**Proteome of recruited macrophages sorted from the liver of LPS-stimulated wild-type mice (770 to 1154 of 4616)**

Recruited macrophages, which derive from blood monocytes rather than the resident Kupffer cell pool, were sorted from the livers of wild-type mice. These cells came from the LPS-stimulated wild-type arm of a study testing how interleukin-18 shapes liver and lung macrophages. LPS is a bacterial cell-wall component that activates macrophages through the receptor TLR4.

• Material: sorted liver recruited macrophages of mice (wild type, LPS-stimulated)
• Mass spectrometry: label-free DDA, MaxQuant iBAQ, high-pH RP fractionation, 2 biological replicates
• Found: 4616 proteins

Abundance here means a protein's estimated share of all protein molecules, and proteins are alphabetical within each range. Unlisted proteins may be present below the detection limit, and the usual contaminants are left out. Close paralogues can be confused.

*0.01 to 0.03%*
• Abcd3
• Abi1
• Acot2
• Acp2
• Acsf2
• Acsl5
• Actbl2
• Actr1a
• Adgre1
• Agk
• Agps
• Akr1a1
• Alcam
• Aldh18a1
• Aldh1b1
• Aldh6a1
• Aldh9a1
• Ano6
• Ap2m1
• Ap2s1
• Ap3d1
• Ap3s1
• Apex1
• Apmap
• Aprt
• Aqp5
• Asgr1
• Ass1
• Atad3a
• Atp6v1c1
• Atp6v1d
• Atp6v1f
• Atp6v1h
• Aup1
• Axl
• B4galnt1
• Bak1
• Bcap29
• Bhmt
• Blvra
• Brk1
• Bsg
• Bst1
• Btf3l4
• Camk1
• Capn1
• Capn2
• Cav2
• Cavin2
• Cbfb
• Ccl6
• Cct2
• Cct3
• Cct5
• Cct7
• Cd180
• Cd84
• Cdipt
• Cenpv
• Ces3a
• Ckap4
• Clec4f
• Clic1
• Clic4
• Clic5
• Clpp
• Clptm1
• Cmpk1
• Cnpy4
• Coa7
• Colgalt1
• Comt
• Copa
• Copb1
• Copz1
• Coro1b
• Cpne1
• Cpne5
• Cr1l
• Creg1
• Csnk2a1
• Csnk2b
• Csrp1
• Ctnnd1
• Ctsa
• Ctsl
• Cyfip1
• Cyp2c29
• Cyp3a11
• Cyp4b1
• Daglb
• Dbt
• Dctn2
• Ddx17
• Ddx3x/D1Pas1
• Dek
• Derl2
• Dhcr7
• Dhodh
• Dhrs3
• Dhx9
• Dock2
• Dync1h1
• Dync1i2
• Dynlrb1
• Dynlt1
• Eftud2
• Ehd1
• Ehd4
• Eif2s1
• Eif2s3x
• Eif3f
• Eif4a3
• Elavl1
• Elmo1
• Elovl5
• Emb
• Emc1
• Emc10
• Emc4
• Entpd1
• Epx
• Erap1
• Ermp1
• Ero1a
• Ethe1
• Evi2b
• Ezr
• F11r
• Fabp4
• Faf2
• Fam3c
• Farsa
• Fgg
• Flii
• Fmnl1
• Fmo1
• Folr2
• Fpr1
• Fxyd5
• Gba1
• Get3
• Glrx5
• Golm1
• Gorasp2
• Gosr2
• Gpx4
• Gsr
• Gstk1
• Gusb
• H2-Aa
• Hacd2
• Hacd3
• Hck
• Hcls1
• Hexa
• Hm13
• Hnrnpab
• Hnrnpl
• Hnrnpm
• Hnrnpul2
• Hp1bp3
• Hprt1
• Hsd11b1
• Hsd17b13
• Hsd17b8
• Hsp90aa1
• Iars2
• Icam1
• Itgb5
• Jagn1
• Kctd12
• Lamtor2
• Lap3
• Lbr
• Letm1
• Lgals9
• Lima1
• Lonp1
• Lpcat3
• Lrpprc
• Lrrfip1
• Lsm5
• Lxn
• Lyn
• Lyrm4
• Maoa
• Mapk3
• Mapre1
• Marchf5
• Matr3
• Mcam
• Mcemp1
• Mecr
• Mif
• Mlec
• Mmgt1
• Mob4
• Mrpl12
• Mrps34
• Mrps7
• Mtnd1
• Myh14
• Myh6/Myh7
• Naga
• Nagpa
• Naxe
• Ncln
• Ncstn
• Ndufa2
• Ndufb11
• Ndufb3
• Ndufb5
• Ndufs4
• Ndufv3
• Nfs1
• Nfu1
• Nherf2
• Nhp2
• Nlrx1
• Nomo1
• Nop58
• Npc1
• Npm3
• NP_001013792.2 (lipase family member precursor)
• NP_001037848.1 (nucleolar transcription factor 1 isoform 2)
• NP_001038985.2 (clathrin interactor 1)
• NP_001155296.1 (metaxin-1 isoform 2)
• NP_001171117.1 (tyrosine-protein phosphatase non-receptor type substrate 1 isoform 1 precursor)
• NP_001171139.1 (spectrin alpha chain, non-erythrocytic 1 isoform 3)
• NP_032121.3 (protein NipSnap homolog 2)
• NP_033773.1 (AHNAK nucleoprotein isoform 1)
• NP_034516.3 (class II histocompatibility antigen, M alpha chain precursor)
• NP_034813.2 (laminin subunit gamma-1 precursor)
• NP_035156.2 (P2X purinoceptor 4)
• NP_035489.2 (pulmonary surfactant-associated protein C precursor)
• NP_059500.2 (sorting nexin-3)
• NP_081520.1 (NADH dehydrogenase [ubiquinone] 1 alpha subcomplex subunit 11)
• NP_690024.1 (UDP-glucuronosyltransferase 2B4 precursor)
• NP_904330.1 (cytochrome c oxidase subunit I)
• Nrm
• Nudt7
• Nup210
• Oas1a
• Ormdl2/Ormdl1
• Pag1
• Pak2
• Pald1
• Pcbp2
• Pcca
• Pdcd6ip
• Pdhx
• Pdlim1
• Pex14
• Pf4
• Pgam1
• Pgd
• Pgk1
• Phf5a
• Phgdh
• Pigs
• Pik3ap1
• Pip4p1
• Pitpna
• Pla2g15
• Pld4
• Plek
• Plod3
• Pnp
• Podxl
• Pon1
• Ppp2ca/Ppp2cb
• Ppp2r1a
• Prg2
• Psmb1
• Psmb2
• Psmb4
• Psmc4
• Ptpn1
• Pura
• Purb
• Pxmp4
• Pycr2
• Pygl
• Q8WUR0 (Protein C19orf12 homolog)
• Rab18
• Rab9a
• Rack1
• Rala
• Rbbp7
• Rbm8a
• Rhot1
• Rp2
• Rpl11
• Rpl22
• Rpl29
• Rpl36a
• Rps23
• Rraga/Rragb
• Rragc
• Rras
• Rrbp1
• Rtcb
• RTRAF
• Ruvbl1
• S100a13
• S100a8
• Samhd1
• Scimp
• Sdcbp
• Sec13
• Sec61a1
• Sec63
• Septin2
• Serinc3
• Serpinb1a
• Serpinh1
• Sh3bgrl
• Siglec5
• Sirpa
• Slc15a3
• Slc15a4
• Slc25a1
• Slc25a10
• Slc25a12
• Slc25a13
• Slc25a22
• Slc27a2
• Slc27a5
• Slc2a2
• Slc30a7
• Slc35f6
• Snrnp70
• Snrpa1
• Snx5
• Sort1
• Spi1
• Spryd7
• Sptbn1
• Sptlc1
• Sri
• Srsf1
• Srsf10
• Ssb
• Ssrp1
• St13
• Stk10
• Sts
• Stt3a
• Stx4
• Stx8
• Stxbp2
• Supt16h
• Syncrip
• Tap1
• Tap2
• Tardbp
• Tex264
• Tf
• Timm10
• Tmem106a
• Tmem11
• Tmem165
• Tmem30a
• Tmem9b
• Tmpo
• Top1
• Tpi1
• Tppp3
• Tra2b
• Trap1
• Trim28
• Tubb1
• U2af2
• Ubxn4
• Ugt1a1
• Ugt2a3
• Vma21
• Vps35
• Vrk1
• Vta1
• Ykt6
• Ywhag
• Ywhaq
• Zmpste24